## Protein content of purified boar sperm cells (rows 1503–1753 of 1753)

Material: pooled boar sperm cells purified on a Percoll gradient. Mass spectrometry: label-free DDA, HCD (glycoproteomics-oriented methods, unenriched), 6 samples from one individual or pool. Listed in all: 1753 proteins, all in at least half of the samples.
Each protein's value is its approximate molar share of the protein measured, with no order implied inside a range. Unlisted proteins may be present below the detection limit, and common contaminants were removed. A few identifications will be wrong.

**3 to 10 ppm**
Acyl-CoA synthetase long chain family member 3 (ACSL3); Actin related protein 1B (ACTR1B); ADAM metallopeptidase domain 30 (ADAM30); Uncharacterized protein (ADAM32); Adenylate cyclase 3 (ADCY3); Adhesion G protein-coupled receptor F1 (ADGRF1); ADP-ribosylserine hydrolase (ADPRS); Apoptosis inducing factor mitochondria associated 1 (AIFM1); Aldehyde dehydrogenase 1 family member A2 (ALDH1A2); Cysteinyl-tRNA synthetase (CARS2); Protein chibby homolog 2 (CBY2); Uncharacterized protein (CFH); Charged multivesicular body protein 1a (CHMP1A); Caseinolytic mitochondrial matrix peptidase chaperone subunit B (CLPB); COP9 signalosome complex subunit 6 (COPS6); Carnitine palmitoyltransferase 2 (CPT2); Cystathionine gamma-lyase (CTH); Cathepsin D (CTSD); Dihydroorotate dehydrogenase (quinone), mitochondrial (DHODH); Endosome-associated-trafficking regulator 1 (ENTR1); Eyes absent homolog (EYA2); Fatty acid amide hydrolase (FAAH); Family with sequence similarity 186 member A (FAM186A); Geranylgeranyl diphosphate synthase 1 (GGPS1).
Alpha-galactosidase (GLA); Beta-galactosidase (GLB1L2); Golgi apparatus protein 1 (GLG1); GM2 ganglioside activator (GM2A); G1 to S phase transition 1 (GSPT1); Histone deacetylase 11 (HDAC11); IQ motif containing with AAA domain 1 like (IQCA1L); Kinesin-like protein (KIFC3); Prelamin-A/C (LMNA); Nephrocan-like (LOC100520342); Uncharacterized protein (LRP1B); S-adenosylmethionine synthase (MAT2A); Methylmalonyl-CoA isomerase (MMUT); Uncharacterized protein (MROH7); MYCBP associated protein (MYCBPAP); Neurolysin, mitochondrial (NLN); Aminopeptidase like 1 (NPEPL1); Nucleophosmin (NPM1); 5-oxoprolinase, ATP-hydrolysing (OPLAH); Ubiquitin thioesterase (OTUB1); Protein-arginine deiminase (PADI4); Proprotein convertase subtilisin/kexin type 4 (PCSK4); Phosphodiesterase (PDE10A); Protein disulfide-isomerase A6 (PDIA6).
Uncharacterized protein (PDXDC1); Phosphopantothenoylcysteine decarboxylase (PPCDC); Serine/threonine-protein phosphatase 2A 56 kDa regulatory subunit (PPP2R5C); 26S proteasome non-ATPase regulatory subunit 5 (PSMD5); RanBP-type and C3HC4-type zinc finger-containing protein 1 (RBCK1); Sphingomyelin phosphodiesterase 4 (SMPD4); Synaptosome associated protein 29 (SNAP29); Sorbitol dehydrogenase (SORD); Spermatogenesis associated 17 (SPATA17); SRSF protein kinase 1 (SRPK1); Transgelin (TAGLN2); Terminal nucleotidyltransferase 5C (TENT5C); Testin (TES); Trafficking from ER to golgi regulator (TFG); Tropomyosin alpha-3 chain (TPM3); RING-type E3 ubiquitin transferase (TRIM36); UFM1-activating enzyme (UBA5); UBC core domain-containing protein (UBE2L3).

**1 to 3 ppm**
Uncharacterized protein (A0A286ZM55); ATP binding cassette subfamily A member 15 (A0A287AQ53); Cilia and flagella associated protein 47 (A0A5G2RAQ7); Lysine ketoglutarate reductase (AASS); Acyl-CoA dehydrogenase family member 10 (ACAD10); Uncharacterized protein (ACTN1); Calpain catalytic domain-containing protein (ADGB); AF4/FMR2 family member 4 (AFF4); A-kinase anchoring protein 12 (AKAP12); Succinate-semialdehyde dehydrogenase (ALDH5A1); Uncharacterized protein (ANK2); Ankyrin and armadillo repeat containing (ANKAR); AP-1 complex subunit gamma (AP1G1); AP-1 complex subunit mu-1 (AP1M1); RBR-type E3 ubiquitin transferase (ARIH2); Armadillo repeat-containing protein 8 (ARMC8); Arylsulfatase K (ARSK).
AAA domain-containing protein (ATAD3A); Atlastin GTPase 3 (ATL3); ATPase H(+)-transporting lysosomal accessory protein 2 (ATP6AP2); V-type proton ATPase subunit (ATP6V0D1); Beta-1,4-galactosyltransferase 1 (B4GALT1); Biotinidase (BTD); Chromosome 10 C10orf67 homolog (C10H10orf67); Uncharacterized protein (C2CD6); Cell adhesion molecule 1 (CADM1); Calpain 11 (CAPN11); Chibby family member 3 (CBY3); DUF4515 domain-containing protein (CCDC166); Uncharacterized protein (CCDC88B); Cyclin Y (CCNY); Uncharacterized protein (CDK2); Centrosomal protein 128 (CEP128); Centrosomal protein of 76 kDa (CEP76).
Cilia and flagella associated protein 100 (CFAP100); Cilia and flagella associated protein 65 (CFAP65); Cilia and flagella associated protein 99 (CFAP99); Centlein (CNTLN); Ubiquinone biosynthesis protein (COQ9); Carboxypeptidase Q (CPQ); Carbamoyl-phosphate synthase 1 (CPS1); Carnitine O-palmitoyltransferase (CPT1B); Lambda-crystallin homolog (CRYL1); CULLIN_2 domain-containing protein (CUL4B); Cullin-5 (CUL5); Dihydrolipoamide acetyltransferase component of pyruvate dehydrogenase complex (DBT); Doublecortin domain containing 2C (DCDC2C); Density-regulated protein (DENR); Dynein axonemal heavy chain 2 (DNAH2); Dipeptidase (DPEP3); Pro-epidermal growth factor (EGF).
Elastase, neutrophil expressed (ELANE); Receptor protein-tyrosine kinase (EPHB3); FAS-associated factor 2 isoform X1 (FAF2); FAM161 centrosomal protein A (FAM161A); Fibulin-1 (FBLN1); Fibrinogen C domain containing 1 (FIBCD1); Fascin (FSCN1); Alpha-L-fucosidase (FUCA2); Glutamate--cysteine ligase (GCLC); GCS light chain (GCLM); HECT-type E3 ubiquitin transferase (HUWE1); Hypoxia up-regulated 1 (HYOU1); Immunity related GTPase cinema (IRGC); Integrin beta (ITGB2); Kinesin-like protein (KIF23); Kinesin light chain 2 (KLC2); Importin subunit beta-1 (KPNB1).
Asparaginyl endopeptidase (LGMN); Lamin B1 (LMNB1); Cell cycle control protein (LOC100524713); Ferredoxin-2, mitochondrial (LOC100526209); Family with sequence similarity 47 member E (LOC100624836); Phospholipid-transporting ATPase (LOC100625134); Leucine rich repeats and guanylate kinase domain containing (LRGUK); Tyrosine-protein kinase (LYN); Amine oxidase [flavin-containing] B (MAOB); Microtubule associated protein 1B (MAP1B); Myristoylated alanine rich protein kinase C substrate (MARCKS); Mannosyl-oligosaccharide glucosidase (MOGS); Diphosphomevalonate decarboxylase (MVD); Myosin motor domain-containing protein (MYH10); Myosin-11 (MYH11); Myosin IB (MYO1B); AFP-like domain-containing protein (NANS).
Neutrophil cytosolic factor 4 (NCF4); Nucleoporin NDC1 (NDC1); Sterol-4-alpha-carboxylate 3-dehydrogenase, decarboxylating isoform X1 (NSDHL); Nucleotide binding protein like (NUBPL); Nucleoporin 188 (NUP188); Nuclear pore complex protein Nup96 (NUP98); Dynamin-like 120 kDa protein, form S1 (OPA1); Pyruvate carboxylase (PC); Neuroendocrine convertase 1 (PCSK1); CTP:phosphoethanolamine cytidylyltransferase (PCYT2); Protein-serine/threonine kinase (PDK1); Protein-serine/threonine kinase (PDK3); CDP-diacylglycerol--glycerol-3-phosphate 3-phosphatidyltransferase (PGS1); D-3-phosphoglycerate dehydrogenase (PHGDH); Pitrilysin metalloproteinase 1 (PITRM1); Procollagen-lysine 5-dioxygenase (PLOD2); Peptidase, mitochondrial processing subunit beta (PMPCB).
Patatin like phospholipase domain containing 7 (PNPLA7); Serine/threonine-protein phosphatase 2A 65 kDa regulatory subunit A beta isoform (PPP2R1B); Glucosidase 2 subunit beta (PRKCSH); Purine rich element binding protein A (PURA); Alpha-1,4 glucan phosphorylase (PYGL); Glutaminyl-peptide cyclotransferase (QPCT); Sulfhydryl oxidase (QSOX1); RPA-related protein RADX isoform 1 (RADX); Reticulocalbin-1 (RCN1); Ras homolog family member G (RHOG); Protein rogdi homolog (ROGDI); Small ribosomal subunit protein uS13 (RPS18); SEC23 interacting protein (SEC23IP); Small glutamine rich tetratricopeptide repeat containing alpha (SGTA); Solute carrier family 17 member 5 (SLC17A5); Solute carrier family 22 member 14 (SLC22A14); Sphingomyelin phosphodiesterase (SMPD1).
STE20 related adaptor alpha (STRADA); Transcobalamin-2 (TCN2); TIP41-like protein (TIPRL); Transmembrane serine protease 12 (TMPRSS12); TNF alpha induced protein 2 (TNFAIP2); Tripeptidyl aminopeptidase (TPP1); Nucleoprotein TPR (TPR); Trafficking protein particle complex subunit 11 (TRAPPC11); Tripartite motif containing 69 (TRIM69); RING-type E3 ubiquitin transferase (TTC3); Thioredoxin-disulfide reductase (TXNRD2); Ubiquitin carboxyl-terminal hydrolase (USP4); Vacuolar protein sorting-associated protein 29 (VPS29); WD repeat and FYVE domain containing 1 (WDFY1); Putative Xaa-Pro aminopeptidase 3 isoform 1 (XPNPEP3); Protein archease (ZBTB8OS).

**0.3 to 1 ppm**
ATP binding cassette subfamily B member 7 (ABCB7); Adenosine deaminase domain containing 1 (ADAD1); Delta-1-pyrroline-5-carboxylate synthase (ALDH18A1); Aldehyde dehydrogenase (ALDH3A2); N-acetylglucosamine-6-phosphate deacetylase (AMDHD2); Amyloid-beta precursor protein (APP); Rho guanine nucleotide exchange factor 5 (ARHGEF5); Beta-1,4-galactosyltransferase 4 (B4GALT4); Brain-specific angiogenesis inhibitor 1-associated protein 2 (BAIAP2); Chromosome 13 C3orf20 homolog (C13H3orf20); Chromosome 3 C16orf96 homolog (C3H16orf96); Uncharacterized protein (CCDC180); Coiled-coil domain containing 77 (CCDC77); F-box and WD repeat domain containing 10B (CDRT1); Uncharacterized protein (CNTRL); Cullin 2 (CUL2).
DLEC1 cilia and flagella associated protein (DLEC1); Endoplasmic reticulum protein 44 (ERP44); FAD synthase (FLAD1); Filamin B (FLNB); Heat shock 110 kDa protein (HSPH1); Uncharacterized protein (I3LAM0); Potassium calcium-activated channel subfamily U member 1 (KCNU1); Ubiquitin-activating enzyme E1 (LOC110257910); Uncharacterized protein (LRRC1); Calcium uptake protein 1, mitochondrial isoform 2 (MICU1); Corrinoid adenosyltransferase (MMAB); NPL4 homolog, ubiquitin recognition factor (NPLOC4); Phosphatidylinositol 3-kinase 85 kDa regulatory subunit alpha (PIK3R1); Centrosomal protein POC5 (POC5); Proteasome activator complex subunit 4 (PSME4); Protein tyrosine phosphatase mitochondrial 1 (PTPMT1).
Dolichyl-diphosphooligosaccharide--protein glycosyltransferase subunit 1 (RPN1); Spermidine synthase (SRM); TBC1 domain family member 31 (TBC1D31); Tubulin-specific chaperone D (TBCD); Uncharacterized protein (TBCE); Talin 1 (TLN1); Ubiquitin like modifier activating enzyme 6 (UBA6); UBA domain containing 1 (UBAC1); Vacuolar protein sorting-associated protein 35 (VPS35); von Willebrand factor A domain containing 8 (VWA8); X-ray radiation resistance associated 1 (XRRA1).

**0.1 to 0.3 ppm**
Alanine--tRNA ligase (AARS1); J domain-containing protein (DNAJC13); Glutaminase (GLS); Kinesin-like protein (KIF5B); NADP dependent oxidoreductase domain containing 1 (NOXRED1); Ubiquitin carboxyl-terminal hydrolase (USP14).

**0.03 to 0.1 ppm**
Uncharacterized protein (MRM1).